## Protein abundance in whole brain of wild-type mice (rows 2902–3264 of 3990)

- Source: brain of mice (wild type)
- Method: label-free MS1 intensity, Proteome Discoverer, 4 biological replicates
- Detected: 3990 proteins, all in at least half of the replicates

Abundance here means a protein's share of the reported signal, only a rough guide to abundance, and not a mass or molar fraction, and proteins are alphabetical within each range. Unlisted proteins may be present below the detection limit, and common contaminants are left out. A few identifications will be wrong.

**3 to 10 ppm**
- Aagab
- Abcf1
- Abi3
- Abl2
- Acot2
- Actl6a
- Actl6b
- Adgrb1
- Adgrb3
- Agap1
- Aida
- Aifm3
- Akap8l
- Akr1b7
- Akt1
- Aldh3b1
- Als2
- Ampd3
- Amt
- Angptl3
- Ankmy2
- Anpep
- Ap3m1
- Arf2
- Arfgap2
- Arhgap21
- Arhgef9
- Ark2n
- Arpin
- Arsb
- Arxes1
- Aspscr1
- Atg5
- Bag4
- Baiap3
- Bckdk
- Begain
- Bltp3b
- Bmpr2
- Borcs7
- Bpnt2
- Brinp1
- Bub3
- Cacnb1
- Camsap1
- Cast
- Cbr4
- Cc2d1a
- Ccdc124
- Ccdc127
- Ccdc22
- Ccdc25
- Cdc37l1
- Cdk16
- Cep76
- Cfdp1
- Cherp
- Chmp2b
- Chmp7
- Chn2
- Ciao2b
- Ckm
- Clcn4
- Clgn
- Clic6
- Commd10
- Comt
- Coq6
- Cox17
- Cpm
- Cpsf7
- Cpt1c
- Crocc
- Cspg4
- Ctps1
- Dap3
- Dcakd
- Dctn6
- Dcun1d1
- Dcun1d2
- Ddx3y
- Dhdh
- Dhrs7
- Dhx30
- Dis3l2
- Dnajb5
- Dnajc7
- Doc2a
- Dock4
- Dock7
- Dr1
- Dusp15
- Edf1
- Eif5a2
- Elavl4
- Entpd2
- Eps8
- Ero1a
- Faim
- Fam107b
- Fam171b
- Fam210a
- Fam234b
- Fdx2
- Fibp
- Flad1
- Flii
- Fn3k
- Fsd1l
- Gh1
- Ghitm
- Gldc
- Glyr1
- Gmds
- Gmpr2
- Golga7
- Golm2
- Gprin3
- Gria4
- Grik2
- Gsdme
- Gspt2
- Gtf3c4
- H2bc21
- Haghl
- Hcn3
- Hdac6
- Hdgfl2
- Heatr5b
- Hectd1
- Herc4
- Higd2a
- Hm13
- Hmgb3
- Homer2
- Hsd11b1
- Iba57
- Icmt
- Ilk
- Ipcef1
- Ipo4
- Iqgap1
- Isoc1
- Isyna1
- Itih3
- Jph3
- Kcna6
- Kcnk1
- Kcnq2
- Kiaa1671
- Kif5a
- Kyat3
- Lama5
- Larp1
- Lcp1
- Limch1
- Lmtk3
- Lpcat4
- Lrrc8a
- Lyrm7
- Man2c1
- Mark3
- Mblac2
- Mbnl2
- Mboat7
- Mical3
- Micu1
- Mindy2
- Mix23
- Mlst8
- Mob1b
- Mocs3
- Mrpl37
- Mrpl46
- Mrpl54
- Mrps26
- Mrps30
- Mrps34
- Mrps35
- Mrps5
- Mrps7
- mt-Nd2
- Mtmr7
- Mvb12b
- Mycbp2
- Myo1b
- Naa35
- Ncoa7
- Ncstn
- Ndufaf4
- Ndufaf7
- Necab1
- Nid2
- Nipa1
- Nlgn1
- Npc2
- Nrdc
- Nsmf
- Nt5c2
- Nt5c3b
- Nudt9
- Numb
- Nup107
- Nwd2
- Opa3
- Osbpl10
- Osbpl6
- Ostf1
- Pam16
- Papss1
- Pbdc1
- Pcnp
- Pcp4l1
- Pdlim1
- Pdpr
- Pex5
- Pgam2
- Pgs1
- Phkb
- Pitpnm3
- Pkig
- Plcb3
- Plin3
- Plppr3
- Plxna2
- Pnkd
- Polr2b
- Ppif
- Ppp1r12b
- Ppp1r12c
- Ppp1r14c
- Ppp1r16b
- Ppp4c
- Prkra
- Prom1
- Prpf31
- Prpf40a
- Ptp4a1
- Ptrhd1
- Pym1
- R3hdm2
- Rab27b
- Rab9a
- Ralb
- Ralbp1
- Ranbp6
- Reps2
- Retreg2
- Rgs10
- Rin1
- Rnf126
- Rnf20
- Rpl37a
- Rprd1a
- RtcA
- Rtn4ip1
- Sap18
- Sars2
- Scly
- Scn4b
- Scrn2
- Scyl1
- Sdr39u1
- Seh1l
- Sel1l
- Sema4a
- Sema4d
- Sephs1
- Setd3
- Sez6l
- Sf3a3
- Sf3b4
- Sf3b6
- Slc12a6
- Slc1a6
- Slc22a23
- Slc25a10
- Slc39a6
- Slc44a2
- Slc6a5
- Slc7a11
- Smap
- Smarca2
- Smarca5
- Smc3
- Smyd5
- Snrnp40
- Sort1
- Sparc
- Spcs2
- Spryd4
- Srgap1
- Srp14
- Srrm1
- Srsf3
- Ssrp1
- Stat3
- Stk32c
- Stmn3
- Strbp
- Stt3a
- Stt3b
- Stx17
- Sugp2
- Supv3l1
- Surf4
- Syt11
- Syt3
- Tamm41
- Tbc1d17
- Tbc1d9b
- Tcerg1
- Tcof1
- Tenm4
- Tgfbrap1
- Thyn1
- Tigar
- Timm22
- Tmcc1
- Tmcc2
- Tmed4
- Tmem121b
- Tmem132a
- Tmem14c
- Tmem87a
- Tomm5
- Tpd52l1
- Trappc10
- Trappc12
- Trappc6b
- Trappc9
- Trpv2
- Tsc22d3
- Tstd3
- Ttc19
- Ttc9
- Tuba3a
- Uap1l1
- Ube2g1
- Ube2j1
- Ube2v2
- Ube2z
- Ubr1
- Ubxn4
- Ufd1
- Usp10
- Usp4
- Usp47
- Vamp3
- Vipas39
- Vps11
- Vps35l
- Vps36
- Wars2
- Wdr26
- Wdr45b
- Wipf2
- Wipf3
- Znf326
- Znf512
- Znf638
- Zyg11b
- Zyx